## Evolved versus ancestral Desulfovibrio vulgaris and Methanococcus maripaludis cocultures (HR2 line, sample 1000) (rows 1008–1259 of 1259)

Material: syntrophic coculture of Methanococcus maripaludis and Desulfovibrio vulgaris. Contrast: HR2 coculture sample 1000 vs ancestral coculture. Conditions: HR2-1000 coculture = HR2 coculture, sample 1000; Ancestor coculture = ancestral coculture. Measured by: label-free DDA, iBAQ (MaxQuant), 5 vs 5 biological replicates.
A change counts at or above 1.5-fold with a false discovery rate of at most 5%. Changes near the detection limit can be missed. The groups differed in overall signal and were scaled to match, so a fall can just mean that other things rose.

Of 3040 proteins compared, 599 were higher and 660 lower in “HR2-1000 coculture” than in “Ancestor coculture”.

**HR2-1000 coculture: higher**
DVU_1144 Transcriptional regulator, Cro/CI family [Q72CY7]  1.7-fold
MMP0350 Bacterial transferase hexapeptide repeat [Q6M0C1] from Methanococcus maripaludis  1.7-fold
divIVA Cell division initiation protein DivIVA [Q72CB0]  1.7-fold
DVU_2295 Histidine kinase [Q729Q4]  1.7-fold
DVU_1857 Methyl-accepting chemotaxis protein [Q72AY3]  1.7-fold
DVU_3349 Pyruvate flavodoxin/ferredoxin oxidoreductase, thiamine diP-binding domain protein [Q725S5]  1.7-fold
ilvC Ketol-acid reductoisomerase (NADP(+)) [Q72CA6]  1.7-fold
fusA Elongation factor G [Q72CI3]  1.7-fold
DVU_2064 Oxidoreductase, 2-nitropropane dioxygenase family [Q72AD3]  1.7-fold
DVU_0585 CoA_binding domain-containing protein [Q72EJ3]  1.7-fold
DVU_2770 Response regulator [Q727T4]  1.7-fold
gap Glyceraldehyde-3-phosphate dehydrogenase [Q6M0E6] from Methanococcus maripaludis  1.7-fold
gmk Guanylate kinase [Q72DM9]  1.7-fold
DVU_0105 Glutamine ABC transporter, ATP-binding protein [Q72FV8]  1.7-fold
leuS Leucine--tRNA ligase [Q72CT7]  1.7-fold
DVU_2576 Oligopeptide ABC transporter, ATP-binding protein [Q728M7]  1.7-fold
DVU_0064 Outer membrane protein beta-barrel domain-containing protein [Q72FZ9]  1.7-fold
glgB 1,4-alpha-glucan branching enzyme GlgB [Q729V5]  1.7-fold
DVU_0577 Formate dehydrogenase formation protein FdhE, putative [Q72EK1]  1.7-fold
MMP0070 Tungsten containing formylmethanofruran dehydrogenase subunit C-related protein [Q6M147] from Methanococcus maripaludis  1.7-fold
dapA 4-hydroxy-tetrahydrodipicolinate synthase [Q72AX2]  1.6-fold
MMP0248 DNA-directed RNA polymerase related protein [Q6M0M2] from Methanococcus maripaludis  1.6-fold
DVU_1537 Lipoprotein, putative [Q72BU7]  1.6-fold
cbiX Sirohydrochlorin cobaltochelatase [P61819] from Methanococcus maripaludis  1.6-fold
DVU_0988 Carbohydrate kinase, PfkB family [Q72DE1]  1.6-fold
DVU_0138 Response regulator [Q72FS5]  1.6-fold
pyrH Uridylate kinase [Q6M086] from Methanococcus maripaludis  1.6-fold
MMP0991 Uncharacterized protein [Q6LYK0] from Methanococcus maripaludis  1.6-fold
gpmA 2,3-bisphosphoglycerate-dependent phosphoglycerate mutase [Q727C0]  1.6-fold
glmS Glutamine--fructose-6-phosphate aminotransferase [isomerizing] [Q726F2]  1.6-fold
rpmG Large ribosomal subunit protein bL33 [Q727D4]  1.6-fold
DVU_2209 Methyltransferase small [Q729Y8]  1.6-fold
asnS Asparagine--tRNA ligase [Q72G53]  1.6-fold
DVU_2556 Uncharacterized protein [Q728P7]  1.6-fold
DVU_1583 TPR domain protein [Q72BQ1]  1.6-fold
DVU_0780 ATP synthase F0, B subunit, putative [Q72DZ9]  1.6-fold
MMP0614 Related to iron-sulfur flavoprotein of Methanosarcina thermophila [Q6LZL1] from Methanococcus maripaludis  1.6-fold
DVU_2784 Dehydrogenase, FMN-dependent family [Q727S1]  1.6-fold
gap-2 Glyceraldehyde-3-phosphate dehydrogenase [Q72A53]  1.6-fold
DVU_2349 Glycogen phosphorylase [Q729K1]  1.6-fold
fabF 3-oxoacyl-[acyl-carrier-protein] synthase 2 [Q72CS9]  1.6-fold
DVU_0155 Type I phosphodiesterase/nucleotide pyrophosphatase family protein [Q72FQ8]  1.6-fold
rnj Ribonuclease J [Q6M173] from Methanococcus maripaludis  1.6-fold
nadE NH(3)-dependent NAD(+) synthetase [Q6LXK1] from Methanococcus maripaludis  1.6-fold
DVU_1530 Metallo-beta-lactamase family protein [Q72BV4]  1.6-fold
DVU_1430 Peptidase, M16 family [Q72C54]  1.6-fold
pgk Phosphoglycerate kinase [P62412]  1.6-fold
DVU_1913 Aspartokinase [Q72AS8]  1.6-fold
DVU_1281 YbbR family protein [Q72CK2]  1.6-fold
DVU_0319 NAD-dependent epimerase/dehydratase family protein [Q72F95]  1.6-fold
DVU_0392 Aminotransferase [Q72F23]  1.6-fold
DVU_1458 Chemotaxis protein CheZ [Q72C26]  1.6-fold
gcvPA Probable glycine dehydrogenase (decarboxylating) subunit 1 [Q72C59]  1.6-fold
MMP1052 Conserved hypothetical archaeal protein [Q6LYD9] from Methanococcus maripaludis  1.6-fold
MMP1634 UPF0033 domain-containing protein [Q6LWS2] from Methanococcus maripaludis  1.6-fold
DVU_2014 Metallo-beta-lactamase family protein [Q72AI0]  1.6-fold
DVU_0464 Prephenate dehydrogenase [Q72EV4]  1.6-fold
roO Rubredoxin-oxygen oxidoreductase [Q726B7]  1.6-fold
atpA ATP synthase subunit alpha [Q72E02]  1.6-fold
porB Pyruvate oxidoreductase (Synthase) subunit beta [Q6LX48] from Methanococcus maripaludis  1.6-fold
MMP0827 Uncharacterized protein [Q6LZ02] from Methanococcus maripaludis  1.6-fold
DVU_0664 Cysteine desulfurase [Q72EB4]  1.6-fold
ftsH ATP-dependent zinc metalloprotease FtsH [Q72CK5]  1.6-fold
MMP0581 Lactamase_B domain-containing protein [Q6LZP3] from Methanococcus maripaludis  1.6-fold
dapL LL-diaminopimelate aminotransferase [Q72BI1]  1.6-fold
fabI Enoyl-[acyl-carrier-protein] reductase [Q72DY5]  1.6-fold
DVU_0152 Phosphoenolpyruvate synthase [Q72FR1]  1.6-fold
DVU_0819 FMN reductase, NADPH-dependent [Q72DW0]  1.6-fold
DVU_1652 HIT family protein [Q72BI4]  1.6-fold
DVU_1578 TPR domain protein [Q72BQ6]  1.6-fold
DVU_1065 Peptidyl-prolyl cis-trans isomerse domain protein [Q72D64]  1.6-fold
tsaD tRNA N6-adenosine threonylcarbamoyltransferase [Q72B00]  1.6-fold
MMP1498 Uncharacterized protein [Q6LX54] from Methanococcus maripaludis  1.5-fold
secD Protein translocase subunit SecD [Q72B20]  1.5-fold
DVU_1842 lipoprotein, putative [Q72AZ8]  1.5-fold
hisC Histidinol-phosphate aminotransferase [Q72DA0]  1.5-fold
DVU_1631 Nucleotide-binding protein DVU_1631 [Q72BK4]  1.5-fold
rfbC dTDP-4-dehydrorhamnose 3,5-epimerase [Q72E80]  1.5-fold
DVU_1688 1-acyl-sn-glycerol-3-phosphate acyltransferase, putative [Q72BE8]  1.5-fold
recA Protein RecA [P62214]  1.5-fold
DVU_0675 Amino acid ABC transporter, periplasmic amino acid-binding protein [Q72EA3]  1.5-fold
DVU_2330 Iron-sulfur cluster carrier protein [Q729M0]  1.5-fold
DVU_2370 Outer membrane protein OmpH, putative [Q729I1]  1.5-fold
dsvA Sulfite reductase, dissimilatory-type subunit alpha [P45574]  1.5-fold
DVU_2569 Peptidyl-prolyl cis-trans isomerase [Q728N4]  1.5-fold
DVU_3100 Biopolymer transport protein, ExbD/TolR family [Q726K7]  1.5-fold
ribH 6,7-dimethyl-8-ribityllumazine synthase [P61940]  1.5-fold
DVU_2459 Recombination-associated protein RdgC [Q728Z3]  1.5-fold
DVU_0395 HIT family protein [Q72F20]  1.5-fold
cysS Cysteine--tRNA ligase [Q72BQ5]  1.5-fold
galE UDP-glucose 4-epimerase [Q72CC3]  1.5-fold
paaK-3 Phenylacetate-coenzyme A ligase [Q727W9]  1.5-fold
rfbB dTDP-glucose 4,6-dehydratase [Q72CB9]  1.5-fold
DVU_2133 UPF0324 membrane protein DVU_2133 [Q72A64]  1.5-fold
DVU_1432 Radical SAM domain protein [Q72C52]  1.5-fold

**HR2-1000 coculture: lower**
hslV ATP-dependent protease subunit HslV [Q72BQ7] from Nitratidesulfovibrio vulgaris  1.8-fold
rps3ae Small ribosomal subunit protein eS1 [Q6LZG0] from Methanococcus maripaludis  1.8-fold
rpl30e Large ribosomal subunit protein eL30 [Q6LXI6] from Methanococcus maripaludis  1.8-fold
speE Polyamine aminopropyltransferase [Q6LWX0] from Methanococcus maripaludis  1.8-fold
dcrA Chemoreceptor protein A [P35841] from Nitratidesulfovibrio vulgaris  1.8-fold
rplF Large ribosomal subunit protein uL6 [Q72CG5] from Nitratidesulfovibrio vulgaris  1.8-fold
DVU_3071 Oxidoreductase, FAD/iron-sulfur cluster-binding domain protein [Q726N5] from Nitratidesulfovibrio vulgaris  1.8-fold
murD UDP-N-acetylmuramoylalanine--D-glutamate ligase [Q728U6] from Nitratidesulfovibrio vulgaris  1.8-fold
cdhB Acetyl-CoA decarbonylase/synthase complex subunit beta [Q6LYK8] from Methanococcus maripaludis  1.8-fold
fruA Coenzyme F420-reducing hydrogenase subunit alpha [Q6LXG9] from Methanococcus maripaludis  1.8-fold
rpl22 Large ribosomal subunit protein uL22 [P62649] from Methanococcus maripaludis  1.8-fold
MMP1643 Cell division protein SepF [Q6LWR4] from Methanococcus maripaludis  1.8-fold
MMP0349 2-hydroxyglutaryl-CoA dehydratase (Component A) related protein [Q6M0C2] from Methanococcus maripaludis  1.8-fold
MMP0314 Coenzyme F390 synthetase [Q6M0F7] from Methanococcus maripaludis  1.8-fold
DVU_3278 Peptidase/PDZ domain protein [Q725Z5] from Nitratidesulfovibrio vulgaris  1.8-fold
ngr Nigerythrin [P30820] from Nitratidesulfovibrio vulgaris  1.8-fold
MMP0447 Nitrogenase related protein [Q6M026] from Methanococcus maripaludis  1.8-fold
DVU_2175 Adenine specific DNA methyltransferase, putative [Q72A22] from Nitratidesulfovibrio vulgaris  1.8-fold
rps19 Small ribosomal subunit protein uS19 [Q6LX07] from Methanococcus maripaludis  1.8-fold
MMP1488 Modulator of DNA gyrase [Q6LX64] from Methanococcus maripaludis  1.8-fold
fruB Coenzyme F420-reducing hydrogenase subunit beta [Q6LXG6] from Methanococcus maripaludis  1.8-fold
DVU_2177 Uncharacterized protein [Q72A20] from Nitratidesulfovibrio vulgaris  1.8-fold
MMP1064 RNA-binding region RNP-1 (RNA recognition motif):Adenylate cyclase [Q6LYC7] from Methanococcus maripaludis  1.8-fold
rpl4 Large ribosomal subunit protein uL4 [P60846] from Methanococcus maripaludis  1.8-fold
rps3 Small ribosomal subunit protein uS3 [Q6LXE7] from Methanococcus maripaludis  1.8-fold
DVU_2401 Hydrogenase, iron-sulfur cluster-binding subunit, putative [Q729F0] from Nitratidesulfovibrio vulgaris  1.8-fold
rplJ Large ribosomal subunit protein uL10 [Q727C9] from Nitratidesulfovibrio vulgaris  1.8-fold
MMP1136 Rubrerythrin [Q6LY55] from Methanococcus maripaludis  1.8-fold
DVU_0262 Uncharacterized protein [Q72FF2] from Nitratidesulfovibrio vulgaris  1.8-fold
rpsC Small ribosomal subunit protein uS3 [Q72CH4] from Nitratidesulfovibrio vulgaris  1.8-fold
rpsF Small ribosomal subunit protein bS6 [Q72DH3] from Nitratidesulfovibrio vulgaris  1.7-fold
DVU_0328 Glycosyl transferase, group 1 family protein [Q72F86] from Nitratidesulfovibrio vulgaris  1.7-fold
MMP1521 Conserved hypothetical archaeal protein [Q6LX32] from Methanococcus maripaludis  1.7-fold
DVUA0063 Orn/DAP/Arg family decarboxylase [Q72WM6] from Nitratidesulfovibrio vulgaris  1.7-fold
secY Protein translocase subunit SecY [Q72CG0] from Nitratidesulfovibrio vulgaris  1.7-fold
MMP0908 CBS domain [Q6LYT0] from Methanococcus maripaludis  1.7-fold
MMP0738 Elongation factor Tu, domain 2 [Q6LZ91] from Methanococcus maripaludis  1.7-fold
DVU_0620 Endoribonuclease, L-PSP family [Q72EF8] from Nitratidesulfovibrio vulgaris  1.7-fold
DVU_2019 MIT_C domain-containing protein [Q72AH6] from Nitratidesulfovibrio vulgaris  1.7-fold
gltX Glutamate--tRNA ligase [Q6LYI0] from Methanococcus maripaludis  1.7-fold
MMP1304 Response regulator receiver [Q6LXP5] from Methanococcus maripaludis  1.7-fold
DVU_1257 RNA-binding protein [Q72CM6] from Nitratidesulfovibrio vulgaris  1.7-fold
DVU_0797 Outer membrane porin [Q72DY2] from Nitratidesulfovibrio vulgaris  1.7-fold
DVU_1683 Uncharacterized protein [Q72BF3] from Nitratidesulfovibrio vulgaris  1.7-fold
DVU_1116 Phage major capsid protein E [Q72D15] from Nitratidesulfovibrio vulgaris  1.7-fold
rps12 Small ribosomal subunit protein uS12 [Q6LXI4] from Methanococcus maripaludis  1.7-fold
fwdA Tungsten containing formylmethanofuran dehydrogenase, subunit A [Q6LXU8] from Methanococcus maripaludis  1.7-fold
DVU_2068 HD domain protein [Q72AC9] from Nitratidesulfovibrio vulgaris  1.7-fold
MMP0250 Ribosome maturation protein SDO1 [Q6M0M0] from Methanococcus maripaludis  1.7-fold
cbiF Precorrin-4 C11-methyltransferase [Q6LWP7] from Methanococcus maripaludis  1.7-fold
MMP0489 Uncharacterized protein [Q6LZY4] from Methanococcus maripaludis  1.7-fold
rpsJ Small ribosomal subunit protein uS10 [Q72CI1] from Nitratidesulfovibrio vulgaris  1.7-fold
trmY tRNA (pseudouridine(54)-N(1))-methyltransferase [Q6LYR4] from Methanococcus maripaludis  1.7-fold
rplW Large ribosomal subunit protein uL23 [Q72CH8] from Nitratidesulfovibrio vulgaris  1.7-fold
DVU_1704 DUF2188 domain-containing protein [Q72BD2] from Nitratidesulfovibrio vulgaris  1.7-fold
MMP1130 Secondary thiamine-phosphate synthase enzyme [Q6LY61] from Methanococcus maripaludis  1.7-fold
DVU_0274 Uncharacterized protein [Q72FE0] from Nitratidesulfovibrio vulgaris  1.7-fold
DVU_1463 Precorrin-2 dehydrogenase [Q72C21] from Nitratidesulfovibrio vulgaris  1.7-fold
pheA Prephenate dehydratase [Q6LX25] from Methanococcus maripaludis  1.7-fold
DVU_3142 Sigma-54 dependent transcriptional regulator [Q726G6] from Nitratidesulfovibrio vulgaris  1.7-fold
prf1 Peptide chain release factor subunit 1 [P61731] from Methanococcus maripaludis  1.7-fold
mcrC Methyl-coenzyme M reductase operon protein C [Q6LWZ7] from Methanococcus maripaludis  1.7-fold
rps6e Small ribosomal subunit protein eS6 [Q6LXY7] from Methanococcus maripaludis  1.7-fold
alaS Alanine--tRNA ligase [P61710] from Methanococcus maripaludis  1.7-fold
rplN Large ribosomal subunit protein uL14 [Q72CH0] from Nitratidesulfovibrio vulgaris  1.7-fold
MMP1684 Metallophos domain-containing protein [Q6LWM5] from Methanococcus maripaludis  1.7-fold
rps8 Small ribosomal subunit protein uS8 [Q6LXD8] from Methanococcus maripaludis  1.7-fold
rpl2 Large ribosomal subunit protein uL2 [Q6LX08] from Methanococcus maripaludis  1.7-fold
rpsI Small ribosomal subunit protein uS9 [Q728T3] from Nitratidesulfovibrio vulgaris  1.7-fold
rplA Large ribosomal subunit protein uL1 [Q727D0] from Nitratidesulfovibrio vulgaris  1.7-fold
rps2 Small ribosomal subunit protein uS2 [Q6LZG2] from Methanococcus maripaludis  1.7-fold
ftsz2 Cell division protein FtsZ [Q6LX52] from Methanococcus maripaludis  1.7-fold
vhuG F420-non-reducing hydrogenase subunit [Q6LWL4] from Methanococcus maripaludis  1.6-fold
truD2 Probable tRNA pseudouridine synthase D 2 [Q6LZL0] from Methanococcus maripaludis  1.6-fold
DVU_3216 Histidine kinase [Q726D7] from Nitratidesulfovibrio vulgaris  1.6-fold
DVU_1690 Transcriptional regulator, TetR family [Q72BE6] from Nitratidesulfovibrio vulgaris  1.6-fold
htpX Protease HtpX homolog [Q728V8] from Nitratidesulfovibrio vulgaris  1.6-fold
flr Flavoredoxin [Q72F31] from Nitratidesulfovibrio vulgaris  1.6-fold
ruvB Holliday junction branch migration complex subunit RuvB [P61531] from Nitratidesulfovibrio vulgaris  1.6-fold
purB Adenylosuccinate lyase [Q727B3] from Nitratidesulfovibrio vulgaris  1.6-fold
rpoA1 DNA-directed RNA polymerase subunit [Q6LXI8] from Methanococcus maripaludis  1.6-fold
aroK Shikimate kinase [Q72DN7] from Nitratidesulfovibrio vulgaris  1.6-fold
DVU_1022 SUF system FeS assembly ATPase SufC, putative [Q72DA7] from Nitratidesulfovibrio vulgaris  1.6-fold
MMP0542 Phosphoserine phosphatase [Q6LZT1] from Methanococcus maripaludis  1.6-fold
hdrA H(2)/formate:CoB-CoM heterodisulfide,ferredoxin reductase subunit A [Q6LWL2] from Methanococcus maripaludis  1.6-fold
rps28e Small ribosomal subunit protein eS28 [Q6LZI8] from Methanococcus maripaludis  1.6-fold
DVU_0908 Iron-sulfur cluster-binding protein, putative [Q72DM1] from Nitratidesulfovibrio vulgaris  1.6-fold
gatD Glutamyl-tRNA(Gln) amidotransferase subunit D [P61400] from Methanococcus maripaludis  1.6-fold
ef1b Elongation factor 1-beta [Q6LXF0] from Methanococcus maripaludis  1.6-fold
rplV Large ribosomal subunit protein uL22 [Q72CH5] from Nitratidesulfovibrio vulgaris  1.6-fold
DVU_0173 Thiosulfate reductase, putative [Q72FP0] from Nitratidesulfovibrio vulgaris  1.6-fold
MMP0608 2-hydroxyglutaryl-CoA dehydratase (Component A) related protein [Q6LZL6] from Methanococcus maripaludis  1.6-fold
DVU_0725 Thioredox_DsbH domain-containing protein [Q72E54] from Nitratidesulfovibrio vulgaris  1.6-fold
DVU_0200 Major head protein [Q727I6] from Nitratidesulfovibrio vulgaris  1.6-fold
DVU_0629 Transcriptional regulator, TetR family [Q72EE9] from Nitratidesulfovibrio vulgaris  1.6-fold
qrcD Menaquinone reductase, integral membrane subunit [Q72E86] from Nitratidesulfovibrio vulgaris  1.6-fold
DVU_2464 Uncharacterized protein [Q728Y8] from Nitratidesulfovibrio vulgaris  1.6-fold
DVU_0082 NAD(P)-bd_dom domain-containing protein [Q72FY1] from Nitratidesulfovibrio vulgaris  1.6-fold
rpl31e Large ribosomal subunit protein eL31 [Q6M155] from Methanococcus maripaludis  1.6-fold
rplL Large ribosomal subunit protein bL12 [Q727C8] from Nitratidesulfovibrio vulgaris  1.6-fold
rplC Large ribosomal subunit protein uL3 [Q72CI0] from Nitratidesulfovibrio vulgaris  1.6-fold
DVU_0400 HSDR_N_2 domain-containing protein [Q72F15] from Nitratidesulfovibrio vulgaris  1.6-fold
DVU_1460 Uncharacterized protein [Q72C24] from Nitratidesulfovibrio vulgaris  1.6-fold
rplE Large ribosomal subunit protein uL5 [Q72CG8] from Nitratidesulfovibrio vulgaris  1.6-fold
DVU_2532 Transcriptional regulator, MerR family [Q728S1] from Nitratidesulfovibrio vulgaris  1.6-fold
hdrC2 H(2)/formate:CoB-CoM heterodisulfide,ferredoxin reductase subunit C2 [Q6LYD7] from Methanococcus maripaludis  1.6-fold
gatE Glutamyl-tRNA(Gln) amidotransferase subunit E [Q6LXT2] from Methanococcus maripaludis  1.6-fold
thiM Hydroxyethylthiazole kinase [Q6LY53] from Methanococcus maripaludis  1.6-fold
DVU_0687 Aldehyde:ferredoxin oxidoreductase, tungsten-containing, putative [Q72E91] from Nitratidesulfovibrio vulgaris  1.6-fold
DVU_0462 Bifunctional chorismate mutase/prephenate dehydratase [Q72EV6] from Nitratidesulfovibrio vulgaris  1.6-fold
rpl14 Large ribosomal subunit protein uL14 [Q6LXE3] from Methanococcus maripaludis  1.6-fold
MMP0300 Exosome subunit [Q6M0H1] from Methanococcus maripaludis  1.6-fold
DVU_1121 tRNA_anti-like [Q72D10] from Nitratidesulfovibrio vulgaris  1.6-fold
rplI Large ribosomal subunit protein bL9 [Q72DH1] from Nitratidesulfovibrio vulgaris  1.6-fold
DVU_3360 ParB family protein [Q725R4] from Nitratidesulfovibrio vulgaris  1.6-fold
hisC Histidinol-phosphate aminotransferase [P61003] from Methanococcus maripaludis  1.6-fold
DVU_3291 Glutamate synthase (NADPH) [Q725Y3] from Nitratidesulfovibrio vulgaris  1.6-fold
MMP1217 Conserved hypothetical archaeal protein [Q6LXX8] from Methanococcus maripaludis  1.6-fold
fabZ 3-hydroxyacyl-[acyl-carrier-protein] dehydratase FabZ [P61452] from Nitratidesulfovibrio vulgaris  1.6-fold
DVU_3206 Phosphoribosylaminoimidazolecarboxamide formyltransferase, putative [Q726E7] from Nitratidesulfovibrio vulgaris  1.6-fold
rplS Large ribosomal subunit protein bL19 [Q72DU4] from Nitratidesulfovibrio vulgaris  1.6-fold
murI Glutamate racemase [Q72E11] from Nitratidesulfovibrio vulgaris  1.6-fold
dnaB Replicative DNA helicase [Q72DH0] from Nitratidesulfovibrio vulgaris  1.6-fold
pus10 tRNA pseudouridine synthase Pus10 [Q6M124] from Methanococcus maripaludis  1.6-fold
rsmH Ribosomal RNA small subunit methyltransferase H [P62470] from Nitratidesulfovibrio vulgaris  1.6-fold
DVU_1012 Hemolysin-type calcium-binding repeat protein [Q72DB7] from Nitratidesulfovibrio vulgaris  1.6-fold
ppaC Inorganic pyrophosphatase, manganese-dependent [Q6M0Q0] from Methanococcus maripaludis  1.6-fold
purO IMP cyclohydrolase [Q6LXN9] from Methanococcus maripaludis  1.6-fold
MMP0357 UDP-N-acetylglucosamine 2-epimerase homolog [Q6M0B4] from Methanococcus maripaludis  1.6-fold
rfcS Replication factor C small subunit [Q6M044] from Methanococcus maripaludis  1.6-fold
rpsB Small ribosomal subunit protein uS2 [Q72DQ5] from Nitratidesulfovibrio vulgaris  1.6-fold
DVU_0264 Ferredoxin, 4Fe-4S, putative [Q72FF0] from Nitratidesulfovibrio vulgaris  1.6-fold
DVU_1245 ABC transporter, ATP-binding protein [Q72CN8] from Nitratidesulfovibrio vulgaris  1.6-fold
rplP Large ribosomal subunit protein uL16 [Q72CH3] from Nitratidesulfovibrio vulgaris  1.6-fold
DVU_0143 YkgJ family cysteine cluster protein [Q72FS0] from Nitratidesulfovibrio vulgaris  1.6-fold
MMP1615 FeS_assembly_P domain-containing protein [Q6LWU1] from Methanococcus maripaludis  1.6-fold
DVU_0952 Metallophosphoesterase [Q72DH7] from Nitratidesulfovibrio vulgaris  1.6-fold
rps11 Small ribosomal subunit protein uS11 [Q6LXM9] from Methanococcus maripaludis  1.5-fold
glyS Glycine--tRNA ligase [Q6M0Q7] from Methanococcus maripaludis  1.5-fold
asd Aspartate-semialdehyde dehydrogenase [Q6LXG0] from Methanococcus maripaludis  1.5-fold
fdhC Formate transporter [Q6LXP8] from Methanococcus maripaludis  1.5-fold
DVU_3177 Uncharacterized protein [Q725J6] from Nitratidesulfovibrio vulgaris  1.5-fold
rps24e Small ribosomal subunit protein eS24 [P61193] from Methanococcus maripaludis  1.5-fold
cimA Putative (R)-citramalate synthase CimA [Q6LYH3] from Methanococcus maripaludis  1.5-fold
hisS Histidine--tRNA ligase [P62379] from Nitratidesulfovibrio vulgaris  1.5-fold
cofE Coenzyme F420:L-glutamate ligase [Q6LYQ1] from Methanococcus maripaludis  1.5-fold
ispB Octaprenyl-diphosphate synthase [Q726C0] from Nitratidesulfovibrio vulgaris  1.5-fold
DVU_0838 UPF0109 protein DVU_0838 [Q72DU1] from Nitratidesulfovibrio vulgaris  1.5-fold
recN DNA repair protein RecN [Q728Y9] from Nitratidesulfovibrio vulgaris  1.5-fold
rpl18a Large ribosomal subunit protein eL20 [Q6M157] from Methanococcus maripaludis  1.5-fold
mer 5,10-methylenetetrahydromethanopterin reductase [Q6M159] from Methanococcus maripaludis  1.5-fold
pycA Pyruvate carboxylase subunit A [Q6M0D0] from Methanococcus maripaludis  1.5-fold
DVU_0961 DUF748 domain-containing protein [Q72DG8] from Nitratidesulfovibrio vulgaris  1.5-fold
prsA Ribose-phosphate pyrophosphokinase [Q72BQ9] from Nitratidesulfovibrio vulgaris  1.5-fold
DVU_0024 Transcriptional regulator [Q72G37] from Nitratidesulfovibrio vulgaris  1.5-fold
radA DNA repair and recombination protein RadA [P0CW59] from Methanococcus maripaludis  1.5-fold
DVU_0263 Acidic cytochrome c3 [Q72FF1] from Nitratidesulfovibrio vulgaris  1.5-fold